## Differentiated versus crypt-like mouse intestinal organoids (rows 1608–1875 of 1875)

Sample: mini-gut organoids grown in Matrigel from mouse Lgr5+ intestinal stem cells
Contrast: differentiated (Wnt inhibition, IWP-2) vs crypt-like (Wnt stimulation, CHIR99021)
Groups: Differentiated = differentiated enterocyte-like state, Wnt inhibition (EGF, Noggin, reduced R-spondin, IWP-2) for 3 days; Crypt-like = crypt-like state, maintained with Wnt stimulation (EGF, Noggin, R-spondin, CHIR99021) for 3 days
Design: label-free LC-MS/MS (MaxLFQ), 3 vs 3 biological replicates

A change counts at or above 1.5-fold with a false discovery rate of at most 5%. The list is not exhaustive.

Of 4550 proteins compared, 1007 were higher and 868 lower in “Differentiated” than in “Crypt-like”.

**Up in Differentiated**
Alpha-N-acetylgalactosaminidase (Naga): 1.7x; Zinc finger protein castor homolog 1 (Casz1): 1.7x; Vigilin (Hdlbp): 1.7x; Carbamoyl-phosphate synthase [ammonia], mitochondrial (Cps1): 1.7x; CDGSH iron-sulfur domain-containing protein 1 (Cisd1): 1.7x; 14 kDa phosphohistidine phosphatase (Phpt1): 1.7x; Adenylate kinase 2, mitochondrial (Ak2): 1.7x; Vacuolar protein sorting-associated protein 37C (Vps37c): 1.7x; Protein RUFY3 (Rufy3): 1.7x; Vacuolar protein-sorting-associated protein 25 (Vps25): 1.7x; NAD(P)H-hydrate epimerase (Naxe): 1.7x; Claudin-3 (Cldn3): 1.7x; 2-iminobutanoate/2-iminopropanoate deaminase (Rida): 1.7x; Glutamine amidotransferase-like class 1 domain-containing protein 1 (Gatd1): 1.7x; Phosphoprotein associated with glycosphingolipid-enriched microdomains 1 (Pag1): 1.7x; Rho GTPase-activating protein 27 (Arhgap27): 1.7x; Stromal interaction molecule 1 (Stim1): 1.7x; Pyridoxal-dependent decarboxylase domain-containing protein 1 (Pdxdc1): 1.7x.
F-box only protein 22 (Fbxo22): 1.7x; Lactoylglutathione lyase (Glo1): 1.7x; Echinoderm microtubule-associated protein-like 2 (Eml2): 1.7x; Dynactin subunit 2 (Dctn2): 1.7x; ATP-binding cassette sub-family B member 10, mitochondrial (Abcb10): 1.7x; Xylulose kinase (Xylb): 1.7x; Superoxide dismutase [Cu-Zn] (Sod1): 1.7x; IST1 homolog (Ist1): 1.7x; Protein POF1B (Pof1b): 1.7x; AP-1 complex subunit sigma-1A (Ap1s1): 1.7x; StAR-related lipid transfer protein 4 (Stard4): 1.7x; Solute carrier family 12 member 9 (Slc12a9): 1.7x; TRPM8 channel-associated factor 2 (Tcaf2): 1.7x; BAR/IMD domain-containing adapter protein 2-like 1 (Baiap2l1): 1.7x; Puromycin-sensitive aminopeptidase (Npepps): 1.7x; Protein tweety homolog 2 (Ttyh2): 1.7x; Aconitate hydratase, mitochondrial (Aco2): 1.7x; Coatomer subunit beta' (Copb2): 1.7x.
Dehydrogenase/reductase SDR family member 7B (Dhrs7b): 1.7x; Protein OS-9 (Os9): 1.7x; F-actin-capping protein subunit alpha-2 (Capza2): 1.7x; Signal transducer and activator of transcription 1 (Stat1): 1.7x; Cytosol aminopeptidase (Lap3): 1.7x; FERM, ARHGEF and pleckstrin domain-containing protein 2 (Farp2): 1.7x; UDP-N-acetylhexosamine pyrophosphorylase (Uap1): 1.7x; (3R)-3-hydroxyacyl-CoA dehydrogenase (Hsd17b8): 1.7x; COP9 signalosome complex subunit 8 (Cops8): 1.7x; STARD3 N-terminal-like protein (Stard3nl): 1.7x; ATP synthase peripheral stalk subunit F6, mitochondrial (Atp5pf): 1.7x; Guanine nucleotide-binding protein subunit alpha-13 (Gna13): 1.7x; FYVE, RhoGEF and PH domain-containing protein 4 (Fgd4): 1.7x; Cap-specific mRNA (nucleoside-2'-O-)-methyltransferase 1 (Cmtr1): 1.7x; Coatomer subunit gamma-1 (Copg1): 1.7x; Ladinin-1 (Lad1): 1.7x; Vacuolar protein-sorting-associated protein 36 (Vps36): 1.7x; 6-pyruvoyl tetrahydrobiopterin synthase (Pts): 1.7x.
Sorting nexin-7 (Snx7): 1.7x; Hydrocephalus-inducing protein (Hydin): 1.6x; Cytochrome c1, heme protein, mitochondrial (Cyc1): 1.6x; GDP-L-fucose synthase (Gfus): 1.6x; Peroxisomal ATPase PEX1 (Pex1): 1.6x; WD repeat domain phosphoinositide-interacting protein 4 (Wdr45): 1.6x; SPRY domain-containing protein 7 (Spryd7): 1.6x; BRO1 domain-containing protein BROX (Brox): 1.6x; Transmembrane protein 230 (Tmem230): 1.6x; Iron-sulfur cluster co-chaperone protein HscB (Hscb): 1.6x; Calcium uptake protein 1, mitochondrial (Micu1): 1.6x; Short-chain specific acyl-CoA dehydrogenase, mitochondrial (Acads): 1.6x; Ribosomal protein S6 kinase alpha-1 (Rps6ka1): 1.6x; Aldose reductase-related protein 2 (Akr1b8): 1.6x; Calcium uniporter protein, mitochondrial (Mcu): 1.6x; Protein SEC13 homolog (Sec13): 1.6x; G-protein coupled receptor-associated protein LMBRD2 (Lmbrd2): 1.6x; Osteoclast-stimulating factor 1 (Ostf1): 1.6x.
Peptide-N(4)-(N-acetyl-beta-glucosaminyl)asparagine amidase (Ngly1): 1.6x; ATPase inhibitor, mitochondrial (Atp5if1): 1.6x; Leucine-rich repeat flightless-interacting protein 2 (Lrrfip2): 1.6x; Mitochondrial pyruvate carrier 2 (Mpc2): 1.6x; Ubiquitin-conjugating enzyme E2 variant 3 (Uevld): 1.6x; Coatomer subunit zeta-1 (Copz1): 1.6x; Programmed cell death protein 6 (Pdcd6): 1.6x; Acyl-CoA:lysophosphatidylglycerol acyltransferase 1 (Lpgat1): 1.6x; Testis-expressed protein 15 (Tex15): 1.6x; Inositol-tetrakisphosphate 1-kinase (Itpk1): 1.6x; ATP synthase peripheral stalk subunit d, mitochondrial (Atp5pd): 1.6x; Alpha-ketoglutarate dehydrogenase component 4 (Kgd4): 1.6x; C-Jun-amino-terminal kinase-interacting protein 4 (Spag9): 1.6x; Cytochrome b-c1 complex subunit 9 (Uqcr10): 1.6x; Peroxisomal acyl-coenzyme A oxidase 3 (Acox3): 1.6x; NADH dehydrogenase [ubiquinone] 1 beta subcomplex subunit 6 (Ndufb6): 1.6x; Phosphoribosyl pyrophosphate synthase-associated protein 2 (Prpsap2): 1.6x; ADP-ribosylation factor 5 (Arf5): 1.6x.
Glutathione synthetase (Gss): 1.6x; Vacuolar-sorting protein SNF8 (Snf8): 1.6x; NADH dehydrogenase [ubiquinone] 1 beta subcomplex subunit 10 (Ndufb10): 1.6x; Lipopolysaccharide-responsive and beige-like anchor protein (Lrba): 1.6x; NADH dehydrogenase [ubiquinone] 1 beta subcomplex subunit 2, mitochondrial (Ndufb2): 1.6x; Adapter Sh3bgrl (Sh3bgrl): 1.6x; Acid ceramidase (Asah1): 1.6x; Arpin (Arpin): 1.6x; Patatin-like phospholipase domain-containing protein 6 (Pnpla6): 1.6x; Phosphatidylinositol-3-phosphatase SAC1 (Sacm1l): 1.6x; Delta-1-pyrroline-5-carboxylate synthase (Aldh18a1): 1.6x; Ankyrin repeat and LEM domain-containing protein 2 (Ankle2): 1.6x; Dihydrolipoyllysine-residue succinyltransferase component of 2-oxoglutarate dehydrogenase complex, mitochondrial (Dlst): 1.6x; Cytochrome b-c1 complex subunit 1, mitochondrial (Uqcrc1): 1.6x; Insulin-like growth factor 2 mRNA-binding protein 3 (Igf2bp3): 1.6x; cAMP-dependent protein kinase type II-alpha regulatory subunit (Prkar2a): 1.6x; Transforming acidic coiled-coil-containing protein 3 (Tacc3): 1.6x; E3 ubiquitin-protein ligase RNF170 (Rnf170): 1.6x.
LIM and SH3 domain protein 1 (Lasp1): 1.6x; Trafficking protein particle complex subunit 11 (Trappc11): 1.6x; 2-methoxy-6-polyprenyl-1,4-benzoquinol methylase, mitochondrial (Coq5): 1.6x; Adaptin ear-binding coat-associated protein 2 (Necap2): 1.6x; Cullin-5 (Cul5): 1.6x; Mitochondrial 2-oxoglutarate/malate carrier protein (Slc25a11): 1.6x; NADH dehydrogenase [ubiquinone] iron-sulfur protein 8, mitochondrial (Ndufs8): 1.6x; Dihydrolipoyl dehydrogenase, mitochondrial (Dld): 1.6x; Prostatic acid phosphatase (Acp3): 1.6x; NAD(P) transhydrogenase, mitochondrial (Nnt): 1.6x; Beta-1,4 N-acetylgalactosaminyltransferase 2 (B4galnt2): 1.6x; NF-kappa-B essential modulator (Ikbkg): 1.6x; Protein Daple (Ccdc88c): 1.6x; Transforming acidic coiled-coil-containing protein 2 (Tacc2): 1.6x; Calmodulin-like protein 4 (Calml4): 1.6x; Succinate dehydrogenase [ubiquinone] flavoprotein subunit, mitochondrial (Sdha): 1.6x; Peroxisomal ATPase PEX6 (Pex6): 1.6x; Phosphatidylinositide phosphatase SAC2 (Inpp5f): 1.6x.
Alpha-actinin-4 (Actn4): 1.6x; ADP-ribosylation factor-like protein 1 (Arl1): 1.6x; Mitochondrial proton/calcium exchanger protein (Letm1): 1.6x; Apoptosis-stimulating of p53 protein 1 (Ppp1r13b/Tp53bp2): 1.6x; CAP-Gly domain-containing linker protein 2 (Clip2): 1.6x; Glia maturation factor beta (Gmfb): 1.6x; Vesicle-associated membrane protein 8 (Vamp8): 1.6x; Alpha-1,3-mannosyl-glycoprotein 2-beta-N-acetylglucosaminyltransferase (Mgat1): 1.6x; Adenosine kinase (Adk): 1.6x; Tubulin alpha chain-like 3 (Tubal3): 1.6x; Bifunctional UDP-N-acetylglucosamine 2-epimerase/N-acetylmannosamine kinase (Gne): 1.6x; Unconventional myosin-VI (Myo6): 1.6x; tRNA endonuclease ANKZF1 (Ankzf1): 1.6x; Lysosome membrane protein 2 (Scarb2): 1.6x; Ubiquinone biosynthesis monooxygenase COQ6, mitochondrial (Coq6): 1.6x; Ubiquitin domain-containing protein UBFD1 (Ubfd1): 1.6x; Signal transducer and transcription activator 6 (Stat6): 1.6x; Kinesin-like protein KIF23 (Kif23): 1.6x.
Toll-interacting protein (Tollip): 1.6x; Cyclin-dependent kinase 5 (Cdk5): 1.6x; AP-2 complex subunit mu (Ap2m1): 1.6x; DNA fragmentation factor subunit alpha (Dffa): 1.6x; Nucleobindin-1 (Nucb1): 1.6x; NADH-ubiquinone oxidoreductase chain 5 (Mtnd5): 1.6x; CDK5 regulatory subunit-associated protein 3 (Cdk5rap3): 1.6x; Ras-related protein Rab-5A (Rab5a): 1.6x; NADH dehydrogenase [ubiquinone] 1 subunit C2 (Ndufc2): 1.6x; Cytochrome b-c1 complex subunit 8 (Uqcrq): 1.6x; Thioredoxin reductase 1, cytoplasmic (Txnrd1): 1.6x; Prostaglandin E synthase 2 (Ptges2): 1.6x; E3 ubiquitin-protein ligase Itchy (Itch): 1.5x; Protein kinase C delta type (Prkcd): 1.5x; Actin-related protein 10 (Actr10): 1.5x; Adenosine 5'-monophosphoramidase HINT1 (Hint1): 1.5x; Dynactin subunit 3 (Dctn3): 1.5x; Phosphoacetylglucosamine mutase (Pgm3): 1.5x.
Transitional endoplasmic reticulum ATPase (Vcp): 1.5x; Rho GTPase-activating protein 12 (Arhgap12): 1.5x; Torsin-1A (Tor1a): 1.5x; Peroxisome assembly protein 26 (Pex26): 1.5x; Peroxiredoxin-6 (Prdx6): 1.5x; ATP synthase F(0) complex subunit e, mitochondrial (Atp5me): 1.5x; NAD-dependent protein deacetylase sirtuin-2 (Sirt2): 1.5x; EARP and GARP complex-interacting protein 1 (Eipr1): 1.5x; Clustered mitochondria protein homolog (Cluh): 1.5x; Sphingomyelin phosphodiesterase 2 (Smpd2): 1.5x; ATP synthase F(1) complex subunit gamma, mitochondrial (Atp5f1c): 1.5x; Protein FAM91A1 (Fam91a1): 1.5x; Ephrin-B1 (Efnb1): 1.5x; Vacuolar protein sorting-associated protein 26A (Vps26a): 1.5x; Beta-centractin (Actr1b): 1.5x; Uridine diphosphate glucose pyrophosphatase NUDT14 (Nudt14): 1.5x; N-acetylgalactosamine-6-sulfatase (Galns): 1.5x; 14-3-3 protein epsilon (Ywhae): 1.5x.
Insulin-like growth factor 2 mRNA-binding protein 2 (Igf2bp2): 1.5x; Cyclin-dependent kinase 18 (Cdk18): 1.5x; Syntaxin-5 (Stx5): 1.5x; Dipeptidyl peptidase 9 (Dpp9): 1.5x; Trafficking protein particle complex subunit 3 (Trappc3): 1.5x; ATP-dependent 6-phosphofructokinase, muscle type (Pfkm): 1.5x; Coatomer subunit alpha (Copa): 1.5x; PHD finger protein 10 (Phf10): 1.5x; Charged multivesicular body protein 5 (Chmp5): 1.5x; Protein argonaute-2 (Ago2): 1.5x; Rho guanine nucleotide exchange factor 16 (Arhgef16): 1.5x; Coatomer subunit beta (Copb1): 1.5x; Peflin (Pef1): 1.5x; Transcriptional activator protein Pur-alpha (Pura): 1.5x; Programmed cell death 6-interacting protein (Pdcd6ip): 1.5x; E3 ubiquitin-protein ligase ARIH2 (Arih2): 1.5x; Dual specificity mitogen-activated protein kinase kinase 1 (Map2k1): 1.5x; AP-3 complex subunit sigma-1 (Ap3s1): 1.5x.
MICOS complex subunit MIC13 (Micos13): 1.5x; Beta-1,3-galactosyl-O-glycosyl-glycoprotein beta-1,6-N-acetylglucosaminyltransferase 3 (Gcnt3): 1.5x; Coiled-coil domain-containing protein 90B, mitochondrial (Ccdc90b): 1.5x; Succinate dehydrogenase cytochrome b560 subunit, mitochondrial (Sdhc): 1.5x; Adenosylhomocysteinase (Ahcy): 1.5x; Serine/threonine-protein phosphatase 6 regulatory subunit 3 (Ppp6r3): 1.5x; Alpha-centractin (Actr1a): 1.5x; Protein kinase C and casein kinase substrate in neurons protein 2 (Pacsin2): 1.5x.

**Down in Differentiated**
Polypyrimidine tract-binding protein 1 (Ptbp1): 1.5x; Transmembrane protein 33 (Tmem33): 1.5x; Ribosomal RNA-processing protein 7 homolog A (Rrp7a): 1.5x; Sorting nexin-27 (Snx27): 1.5x; Thymidylate kinase (Dtymk): 1.5x; Sister chromatid cohesion protein PDS5 homolog A (Pds5a): 1.5x; Cleavage and polyadenylation specificity factor subunit 3 (Cpsf3): 1.5x; Nuclear pore complex protein Nup133 (Nup133): 1.5x; Zinc finger CCCH domain-containing protein 15 (Zc3h15): 1.5x; Transcription factor Sp1 (Sp1): 1.5x; Matrin-3 (Matr3): 1.5x; Coiled-coil and C2 domain-containing protein 1B (Cc2d1b): 1.5x; Microtubule-actin cross-linking factor 1, isoforms 1/2/3/4 (Macf1): 1.5x; 2-(3-amino-3-carboxypropyl)histidine synthase subunit 1 (Dph1): 1.5x; Protein unc-45 homolog A (Unc45a): 1.5x; E3 ubiquitin-protein ligase UBR5 (Ubr5): 1.5x; Ubiquitin-associated protein 2-like (Ubap2l): 1.5x; Transcription factor p65 (Rela): 1.5x; DNA-directed RNA polymerase I subunit RPA1 (Polr1a): 1.5x; Histone-lysine N-methyltransferase NSD3 (Nsd3): 1.5x; Small ribosomal subunit protein uS14 (Rps29): 1.5x; Asparagine synthetase [glutamine-hydrolyzing] (Asns): 1.5x; Protein deacetylase HDAC6 (Hdac6): 1.5x; ATP-dependent RNA helicase DDX3X (Ddx3x/D1Pas1): 1.5x; Serine/threonine-protein kinase PAK 2 (Pak2): 1.5x; Pachytene checkpoint protein 2 homolog (Trip13): 1.5x; Protein Red (Ik): 1.5x.
Protein FAM83H (Fam83h): 1.5x; Thiosulfate sulfurtransferase (Tst): 1.5x; RNA polymerase II-associated factor 1 homolog (Paf1): 1.5x; Transformer-2 protein homolog beta (Tra2b): 1.5x; Pyrroline-5-carboxylate reductase 1, mitochondrial (Pycr1): 1.5x; Spliceosome-associated protein CWC15 homolog (Cwc15): 1.5x; Transcription intermediary factor 1-beta (Trim28): 1.5x; SWI/SNF-related matrix-associated actin-dependent regulator of chromatin subfamily E member 1 (Smarce1): 1.5x; PDZ domain-containing protein GIPC1 (Gipc1): 1.5x; Zinc finger protein 687 (Znf687): 1.5x; Growth hormone-inducible transmembrane protein (Ghitm): 1.5x; Alpha-defensin 5 (Defa5): 1.5x; Endoplasmic reticulum junction formation protein lunapark (Lnpk): 1.5x; Serine/threonine-protein kinase WNK1 (Wnk1/Wnk4): 1.5x; Transcription initiation factor TFIID subunit 9 (Taf9/Taf9b): 1.5x; Isopentenyl-diphosphate Delta-isomerase 1 (Idi1): 1.5x; Integrator complex subunit 3 (Ints3): 1.5x; Heterogeneous nuclear ribonucleoprotein Q (Syncrip): 1.5x; RNA helicase aquarius (Aqr): 1.5x; Translation initiation factor eIF2 assembly protein (Cdc123): 1.5x; Ubiquitin-like FUBI-ribosomal protein eS30 fusion protein (Fau): 1.5x; FAST kinase domain-containing protein 5, mitochondrial (Fastkd5): 1.5x; Methyl-CpG-binding domain protein 3 (Mbd3): 1.5x; Nucleoporin NUP35 (Nup35): 1.5x; Cleavage stimulation factor subunit 2 (Cstf2): 1.5x; TAR DNA-binding protein 43 (Tardbp): 1.5x; Meiosis regulator and mRNA stability factor 1 (Marf1): 1.5x.
Splicing factor U2AF 35 kDa subunit (U2af1): 1.5x; CGG triplet repeat-binding protein 1 (Cggbp1): 1.5x; Anaphase-promoting complex subunit 4 (Anapc4): 1.5x; Peptidyl-prolyl cis-trans isomerase E (Ppie): 1.5x; Protein FAM50A (Fam50a): 1.5x; STE20-like serine/threonine-protein kinase (Slk): 1.5x; tRNA N(3)-cytidine methyltransferase METTL2 (Mettl2): 1.5x; Serine/threonine-protein phosphatase PGAM5, mitochondrial (Pgam5): 1.5x.